Oryza sativa LOC_Os03g19510 ATP-dependent Clp protease proteolytic subunit

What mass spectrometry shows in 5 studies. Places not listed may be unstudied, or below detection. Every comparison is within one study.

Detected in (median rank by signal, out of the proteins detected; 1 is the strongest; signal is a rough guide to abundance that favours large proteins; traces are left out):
  leaf: #470 of 2900 (3 studies, 210 to 3200)
  seedling: #1100 of 4200 (1 study)
  leaf (Oryza sativa with Magnaporthe oryzae): #840 of 2300 (1 study)
  shoot (Oryza sativa with Rhizoctonia solani): #1900 of 4300 (1 study)
  shoot: #1900 of 4300 (1 study)